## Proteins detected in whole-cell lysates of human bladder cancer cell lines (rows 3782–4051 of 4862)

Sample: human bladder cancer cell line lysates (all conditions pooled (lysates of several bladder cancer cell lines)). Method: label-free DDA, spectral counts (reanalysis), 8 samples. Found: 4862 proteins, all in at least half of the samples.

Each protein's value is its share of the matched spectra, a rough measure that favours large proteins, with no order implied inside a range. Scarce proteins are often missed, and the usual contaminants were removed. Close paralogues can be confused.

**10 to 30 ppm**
  AAK1, AP2-associated protein kinase 1 [Q2M2I8]
  AAMP, Angio-associated migratory cell protein [Q13685]
  ABCC5, ATP-binding cassette sub-family C member 5 [O15440]
  ABRACL, Costars family protein ABRACL [Q9P1F3]
  ABT1, Activator of basal transcription 1 [Q9ULW3]
  ACAP2, Arf-GAP with coiled-coil, ANK repeat and PH domain-containing protein 2 [Q15057]
  ACBD5, Acyl-CoA-binding domain-containing protein 5 [Q5T8D3]
  ACOX3, Peroxisomal acyl-coenzyme A oxidase 3 [O15254]
  AGPAT5, 1-acyl-sn-glycerol-3-phosphate acyltransferase epsilon [Q9NUQ2]
  AIDA, Axin interactor, dorsalization-associated protein [Q96BJ3]
  ALG10, Dol-P-Glc:Glc(2)Man(9)GlcNAc(2)-PP-Dol alpha-1,2-glucosyltransferase [Q5BKT4]
  ANKRD50, Ankyrin repeat domain-containing protein 50 [Q9ULJ7]
  ANTXR1, Anthrax toxin receptor 1 [Q9H6X2]
  ASAH1, Acid ceramidase [Q13510]
  ASAP1, Arf-GAP with SH3 domain, ANK repeat and PH domain-containing protein 1 [Q9ULH1]
  ASCC1, Activating signal cointegrator 1 complex subunit 1 [Q8N9N2]
  ASH2L, Set1/Ash2 histone methyltransferase complex subunit ASH2 [Q9UBL3]
  ATG13, Autophagy-related protein 13 [O75143]
  ATP11A, Phospholipid-transporting ATPase IH [P98196]
  ATP5IF1, ATPase inhibitor, mitochondrial [Q9UII2]
  AUH, Methylglutaconyl-CoA hydratase, mitochondrial [Q13825]
  BAG5, BAG family molecular chaperone regulator 5 [Q9UL15]
  BICD1, Protein bicaudal D homolog 1 [Q96G01]
  BPHL, Serine hydrolase BPHL [Q86WA6]
  BPTF, Nucleosome-remodeling factor subunit BPTF [Q12830]
  C17orf75, Protein Njmu-R1 [Q9HAS0]
  C19orf47, Uncharacterized protein C19orf47 [Q8N9M1]
  C1GALT1C1, C1GALT1-specific chaperone 1 [Q96EU7]
  C2CD5, C2 domain-containing protein 5 [Q86YS7]
  CALCOCO2, Calcium-binding and coiled-coil domain-containing protein 2 [Q13137]
  CAMLG, Guided entry of tail-anchored proteins factor CAMLG [P49069]
  CAMTA1, Calmodulin-binding transcription activator 1 [Q9Y6Y1]
  CBFB, Core-binding factor subunit beta [Q13951]
  CCDC9, Coiled-coil domain-containing protein 9 [Q9Y3X0]
  CCZ1, Vacuolar fusion protein CCZ1 homolog [P86791]
  CD46, Membrane cofactor protein [P15529]
  CDC42BPA, Serine/threonine-protein kinase MRCK alpha [Q5VT25]
  CDCA8, Borealin [Q53HL2]
  CEPT1, Choline/ethanolaminephosphotransferase 1 [Q9Y6K0]
  CERS6, Ceramide synthase 6 [Q6ZMG9]
  CHM, Rab proteins geranylgeranyltransferase component A 1 [P24386]
  CHMP1B, Charged multivesicular body protein 1b [Q7LBR1]
  CHUK, Inhibitor of nuclear factor kappa-B kinase subunit alpha [O15111]
  CISD3, CDGSH iron-sulfur domain-containing protein 3, mitochondrial [P0C7P0]
  CLP1, Polyribonucleotide 5'-hydroxyl-kinase Clp1 [Q92989]
  CMSS1, Protein CMSS1 [Q9BQ75]
  CNNM4, Metal transporter CNNM4 [Q6P4Q7]
  COMMD5, COMM domain-containing protein 5 [Q9GZQ3]
  COPS7A, COP9 signalosome complex subunit 7a [Q9UBW8]
  COX11, Cytochrome c oxidase assembly protein COX11, mitochondrial [Q9Y6N1]
  CRYBG1, Beta/gamma crystallin domain-containing protein 1 [Q9Y4K1]
  CSMD2, CUB and sushi domain-containing protein 2 [Q7Z408]
  CTDSPL, CTD small phosphatase-like protein [O15194]
  CTU1, Cytoplasmic tRNA 2-thiolation protein 1 [Q7Z7A3]
  CUTC, Copper homeostasis protein cutC homolog [Q9NTM9]
  CYB5R4, Cytochrome b5 reductase 4 [Q7L1T6]
  CYP4F11, Cytochrome P450 4F11 [Q9HBI6]
  DAPK1, Death-associated protein kinase 1 [P53355]
  DGKA, Diacylglycerol kinase alpha [P23743]
  DGKZ, Diacylglycerol kinase zeta [Q13574]
  DHPS, Deoxyhypusine synthase [P49366]
  DHRS13, Dehydrogenase/reductase SDR family member 13 [Q6UX07]
  DHX8, ATP-dependent RNA helicase DHX8 [Q14562]
  DIP2A, Disco-interacting protein 2 homolog A [Q14689]
  DLG5, Disks large homolog 5 [Q8TDM6]
  DMAC2, Distal membrane-arm assembly complex protein 2 [Q9NW81]
  DNLZ, DNL-type zinc finger protein [Q5SXM8]
  DOCK1, Dedicator of cytokinesis protein 1 [Q14185]
  DOCK5, Dedicator of cytokinesis protein 5 [Q9H7D0]
  DPAGT1, UDP-N-acetylglucosamine--dolichyl-phosphate N-acetylglucosaminephosphotransferase [Q9H3H5]
  DPYSL5, Dihydropyrimidinase-related protein 5 [Q9BPU6]
  DYNC2H1, Cytoplasmic dynein 2 heavy chain 1 [Q8NCM8]
  DYNLRB1, Dynein light chain roadblock-type 1 [Q9NP97]
  EDEM3, ER degradation-enhancing alpha-mannosidase-like protein 3 [Q9BZQ6]
  EIF2AK4, eIF-2-alpha kinase GCN2 [Q9P2K8]
  ENY2, Transcription and mRNA export factor ENY2 [Q9NPA8]
  EP400, E1A-binding protein p400 [Q96L91]
  EPG5, Ectopic P granules protein 5 homolog [Q9HCE0]
  EPM2AIP1, EPM2A-interacting protein 1 [Q7L775]
  ERG28, Ergosterol biosynthetic protein 28 homolog [Q9UKR5]
  EXOC6B, Exocyst complex component 6B [Q9Y2D4]
  EXOC8, Exocyst complex component 8 [Q8IYI6]
  EXOSC1, Exosome complex component CSL4 [Q9Y3B2]
  FBXO38, F-box only protein 38 [Q6PIJ6]
  FGF2, Fibroblast growth factor 2 [P09038]
  FYTTD1, UAP56-interacting factor [Q96QD9]
  GAA, Lysosomal alpha-glucosidase [P10253]
  GABPA, GA-binding protein alpha chain [Q06546]
  GBP1, Guanylate-binding protein 1 [P32455]
  GEMIN8, Gem-associated protein 8 [Q9NWZ8]
  GJA1, Gap junction alpha-1 protein [P17302]
  GLCE, D-glucuronyl C5-epimerase [O94923]
  GNA15, Guanine nucleotide-binding protein subunit alpha-15 [P30679]
  GPN3, GPN-loop GTPase 3 [Q9UHW5]
  GTF2H2C, General transcription factor IIH subunit 2-like protein [Q6P1K8]
  GTF3C3, General transcription factor 3C polypeptide 3 [Q9Y5Q9]
  H2AC18, Histone H2A type 2-A [Q6FI13]
  HDHD3, Haloacid dehalogenase-like hydrolase domain-containing protein 3 [Q9BSH5]
  HEATR5B, HEAT repeat-containing protein 5B [Q9P2D3]
  HIKESHI, Protein Hikeshi [Q53FT3]
  HOOK3, Protein Hook homolog 3 [Q86VS8]
  IGF2BP1, Insulin-like growth factor 2 mRNA-binding protein 1 [Q9NZI8]
  INTS1, Integrator complex subunit 1 [Q8N201]
  INTS6, Integrator complex subunit 6 [Q9UL03]
  ITPRIP, Inositol 1,4,5-trisphosphate receptor-interacting protein [Q8IWB1]
  KCMF1, E3 ubiquitin-protein ligase KCMF1 [Q9P0J7]
  KDELR2, ER lumen protein-retaining receptor 2 [P33947]
  KLF16, Krueppel-like factor 16 [Q9BXK1]
  KLHL11, Kelch-like protein 11 [Q9NVR0]
  KPNA1, Importin subunit alpha-5 [P52294]
  KRI1, Protein KRI1 homolog [Q8N9T8]
  LAGE3, EKC/KEOPS complex subunit LAGE3 [Q14657]
  LAMC2, Laminin subunit gamma-2 [Q13753]
  LAMTOR1, Ragulator complex protein LAMTOR1 [Q6IAA8]
  LDLR, Low-density lipoprotein receptor [P01130]
  LIMD1, LIM domain-containing protein 1 [Q9UGP4]
  LRRC1, Leucine-rich repeat-containing protein 1 [Q9BTT6]
  LZIC, Protein LZIC [Q8WZA0]
  MALT1, Mucosa-associated lymphoid tissue lymphoma translocation protein 1 [Q9UDY8]
  MAPK14, Mitogen-activated protein kinase 14 [Q16539]
  MARS2, Methionine--tRNA ligase, mitochondrial [Q96GW9]
  MED12, Mediator of RNA polymerase II transcription subunit 12 [Q93074]
  MED14, Mediator of RNA polymerase II transcription subunit 14 [O60244]
  MED24, Mediator of RNA polymerase II transcription subunit 24 [O75448]
  MEN1, Menin [O00255]
  METTL15, 12S rRNA N(4)-cytidine methyltransferase METTL15 [A6NJ78]
  METTL16, RNA N(6)-adenosine-methyltransferase METTL16 [Q86W50]
  MFSD6, Major facilitator superfamily domain-containing protein 6 [Q6ZSS7]
  MIS18BP1, Mis18-binding protein 1 [Q6P0N0]
  MORC3, MORC family CW-type zinc finger protein 3 [Q14149]
  MRPL34, Large ribosomal subunit protein bL34m [Q9BQ48]
  MRPL35, Large ribosomal subunit protein bL35m [Q9NZE8]
  MTA3, Metastasis-associated protein MTA3 [Q9BTC8]
  MTFR1, Mitochondrial fission regulator 1 [Q15390]
  MVK, Mevalonate kinase [Q03426]
  NABP2, SOSS complex subunit B1 [Q9BQ15]
  NANP, N-acylneuraminate-9-phosphatase [Q8TBE9]
  NCOR1, Nuclear receptor corepressor 1 [O75376]
  NDUFB6, NADH dehydrogenase [ubiquinone] 1 beta subcomplex subunit 6 [O95139]
  NECTIN2, Nectin-2 [Q92692]
  NEDD4L, E3 ubiquitin-protein ligase NEDD4-like [Q96PU5]
  NEK7, Serine/threonine-protein kinase Nek7 [Q8TDX7]
  NFRKB, Nuclear factor related to kappa-B-binding protein [Q6P4R8]
  NGDN, Neuroguidin [Q8NEJ9]
  NOL7, U3 small nucleolar RNA-associated protein NOL7 [Q9UMY1]
  NSMAF, Protein FAN [Q92636]
  NSMCE2, E3 SUMO-protein ligase NSE2 [Q96MF7]
  NUBP1, Cytosolic Fe-S cluster assembly factor NUBP1 [P53384]
  NUDCD3, NudC domain-containing protein 3 [Q8IVD9]
  NUP62, Nuclear pore glycoprotein p62 [P37198]
  OARD1, ADP-ribose glycohydrolase OARD1 [Q9Y530]
  OGFOD3, 2-oxoglutarate and iron-dependent oxygenase domain-containing protein 3 [Q6PK18]
  OPTN, Optineurin [Q96CV9]
  ORC6, Origin recognition complex subunit 6 [Q9Y5N6]
  PARL, Presenilin-associated rhomboid-like protein, mitochondrial [Q9H300]
  PARP12, Protein mono-ADP-ribosyltransferase PARP12 [Q9H0J9]
  PARP14, Protein mono-ADP-ribosyltransferase PARP14 [Q460N5]
  PBDC1, Protein PBDC1 [Q9BVG4]
  PDCD2L, Programmed cell death protein 2-like [Q9BRP1]
  PDSS2, All trans-polyprenyl-diphosphate synthase PDSS2 [Q86YH6]
  PHF3, PHD finger protein 3 [Q92576]
  PHLDB2, Pleckstrin homology-like domain family B member 2 [Q86SQ0]
  PHRF1, PHD and RING finger domain-containing protein 1 [Q9P1Y6]
  PIH1D1, PIH1 domain-containing protein 1 [Q9NWS0]
  PIP5K1A, Phosphatidylinositol 4-phosphate 5-kinase type-1 alpha [Q99755]
  PLPP6, Polyisoprenoid diphosphate/phosphate phosphohydrolase PLPP6 [Q8IY26]
  POGLUT1, Protein O-glucosyltransferase 1 [Q8NBL1]
  POLK, DNA polymerase kappa [Q9UBT6]
  POLR1B, DNA-directed RNA polymerase I subunit RPA2 [Q9H9Y6]
  POLR3D, DNA-directed RNA polymerase III subunit RPC4 [P05423]
  PPIE, Peptidyl-prolyl cis-trans isomerase E [Q9UNP9]
  PPP2R5C, Serine/threonine-protein phosphatase 2A 56 kDa regulatory subunit gamma isoform [Q13362]
  PPP4R3B, Serine/threonine-protein phosphatase 4 regulatory subunit 3B [Q5MIZ7]
  PRC1, Protein regulator of cytokinesis 1 [O43663]
  PRMT7, Protein arginine N-methyltransferase 7 [Q9NVM4]
  PTDSS1, Phosphatidylserine synthase 1 [P48651]
  PTPRA, Receptor-type tyrosine-protein phosphatase alpha [P18433]
  QRICH1, Transcriptional regulator QRICH1 [Q2TAL8]
  QSER1, Glutamine and serine-rich protein 1 [Q2KHR3]
  QSOX1, Sulfhydryl oxidase 1 [O00391]
  RAB11FIP5, Rab11 family-interacting protein 5 [Q9BXF6]
  RAB23, Ras-related protein Rab-23 [Q9ULC3]
  RABL3, Rab-like protein 3 [Q5HYI8]
  RALGAPB, Ral GTPase-activating protein subunit beta [Q86X10]
  RASAL2, Ras GTPase-activating protein nGAP [Q9UJF2]
  RBM24, RNA-binding protein 24 [Q9BX46]
  RBM33, RNA-binding protein 33 [Q96EV2]
  RBM34, RNA-binding protein 34 [P42696]
  RCL1, RNA 3'-terminal phosphate cyclase-like protein [Q9Y2P8]
  RECQL5, ATP-dependent DNA helicase Q5 [O94762]
  RPAP1, RNA polymerase II-associated protein 1 [Q9BWH6]
  RPL37, Large ribosomal subunit protein eL37 [P61927]
  RPP38, Ribonuclease P protein subunit p38 [P78345]
  RPS6KA4, Ribosomal protein S6 kinase alpha-4 [O75676]
  RPUSD2, Pseudouridylate synthase RPUSD2 [Q8IZ73]
  RXRA, Retinoic acid receptor RXR-alpha [P19793]
  SAP18, Histone deacetylase complex subunit SAP18 [O00422]
  SCD5, Stearoyl-CoA desaturase 5 [Q86SK9]
  SDR39U1, Epimerase family protein SDR39U1 [Q9NRG7]
  SERPINE1, Plasminogen activator inhibitor 1 [P05121]
  SGTA, Small glutamine-rich tetratricopeptide repeat-containing protein alpha [O43765]
  SIRT5, NAD-dependent protein deacylase sirtuin-5, mitochondrial [Q9NXA8]
  SLC20A1, Sodium-dependent phosphate transporter 1 [Q8WUM9]
  SLC25A20, Mitochondrial carnitine/acylcarnitine carrier protein [O43772]
  SLC25A29, Mitochondrial basic amino acids transporter [Q8N8R3]
  SLC30A5, Proton-coupled zinc antiporter SLC30A5 [Q8TAD4]
  SLC30A6, Zinc transporter 6 [Q6NXT4]
  SLC39A7, Zinc transporter SLC39A7 [Q92504]
  SLC9A6, Sodium/hydrogen exchanger 6 [Q92581]
  SLU7, Pre-mRNA-splicing factor SLU7 [O95391]
  SMG9, Nonsense-mediated mRNA decay factor SMG9 [Q9H0W8]
  SMN1, Survival motor neuron protein [Q16637]
  SNX33, Sorting nexin-33 [Q8WV41]
  SP1, Transcription factor Sp1 [P08047]
  SPAG7, Sperm-associated antigen 7 [O75391]
  SPATS2, Spermatogenesis-associated serine-rich protein 2 [Q86XZ4]
  SRGAP1, SLIT-ROBO Rho GTPase-activating protein 1 [Q7Z6B7]
  SRSF10, Serine/arginine-rich splicing factor 10 [O75494]
  STAMBP, STAM-binding protein [O95630]
  STAT5B, Signal transducer and activator of transcription 5B [P51692]
  STIM2, Stromal interaction molecule 2 [Q9P246]
  STX3, Syntaxin-3 [Q13277]
  STXBP5, Syntaxin-binding protein 5 [Q5T5C0]
  SUZ12, Polycomb protein SUZ12 [Q15022]
  TACC2, Transforming acidic coiled-coil-containing protein 2 [O95359]
  TAF6, Transcription initiation factor TFIID subunit 6 [P49848]
  TBC1D5, TBC1 domain family member 5 [Q92609]
  TCEAL1, Transcription elongation factor A protein-like 1 [Q15170]
  TDP1, Tyrosyl-DNA phosphodiesterase 1 [Q9NUW8]
  TGFB1I1, Transforming growth factor beta-1-induced transcript 1 protein [O43294]
  TMA16, Translation machinery-associated protein 16 [Q96EY4]
  TMEM160, Transmembrane protein 160 [Q9NX00]
  TMEM38B, Trimeric intracellular cation channel type B [Q9NVV0]
  TMPPE, Transmembrane protein with metallophosphoesterase domain [Q6ZT21]
  TOX4, TOX high mobility group box family member 4 [O94842]
  TP53BP2, Apoptosis-stimulating of p53 protein 2 [Q13625]
  TPRA1, Transmembrane protein adipocyte-associated 1 [Q86W33]
  TRAPPC4, Trafficking protein particle complex subunit 4 [Q9Y296]
  TRIM24, Transcription intermediary factor 1-alpha [O15164]
  TRIM33, E3 ubiquitin-protein ligase TRIM33 [Q9UPN9]
  TRMT61B, tRNA (adenine(58)-N(1))-methyltransferase, mitochondrial [Q9BVS5]
  TSC2, Tuberin [P49815]
  TTC17, Tetratricopeptide repeat protein 17 [Q96AE7]
  TTC9C, Tetratricopeptide repeat protein 9C [Q8N5M4]
  TUT4, Terminal uridylyltransferase 4 [Q5TAX3]
  TYW1, S-adenosyl-L-methionine-dependent tRNA 4-demethylwyosine synthase TYW1 [Q9NV66]
  UBIAD1, UbiA prenyltransferase domain-containing protein 1 [Q9Y5Z9]
  UBL5, Ubiquitin-like protein 5 [Q9BZL1]
  UGCG, Ceramide glucosyltransferase [Q16739]
  UNC119B, Protein unc-119 homolog B [A6NIH7]
  URI1, Unconventional prefoldin RPB5 interactor 1 [O94763]
  USE1, Vesicle transport protein USE1 [Q9NZ43]
  USP34, Ubiquitin carboxyl-terminal hydrolase 34 [Q70CQ2]
  USP4, Ubiquitin carboxyl-terminal hydrolase 4 [Q13107]
  UTP18, U3 small nucleolar RNA-associated protein 18 homolog [Q9Y5J1]
  UTP4, U3 small nucleolar RNA-associated protein 4 homolog [Q969X6]
  VIPAS39, Spermatogenesis-defective protein 39 homolog [Q9H9C1]
  VMA12, Vacuolar ATPase assembly protein VMA12 [Q8N511]
  VPS28, Vacuolar protein sorting-associated protein 28 homolog [Q9UK41]
  VPS52, Vacuolar protein sorting-associated protein 52 homolog [Q8N1B4]
  WDR13, WD repeat-containing protein 13 [Q9H1Z4]
  WDR26, WD repeat-containing protein 26 [Q9H7D7]
  WDR4, tRNA (guanine-N(7)-)-methyltransferase non-catalytic subunit WDR4 [P57081]
  XAB2, Pre-mRNA-splicing factor SYF1 [Q9HCS7]
  YIPF6, Protein YIPF6 [Q96EC8]
  ZBTB7A, Zinc finger and BTB domain-containing protein 7A [O95365]
  ZC2HC1A, Zinc finger C2HC domain-containing protein 1A [Q96GY0]
  ZNF609, Zinc finger protein 609 [O15014]
  ZNF687, Zinc finger protein 687 [Q8N1G0]
  ZYG11B, Protein zyg-11 homolog B [Q9C0D3]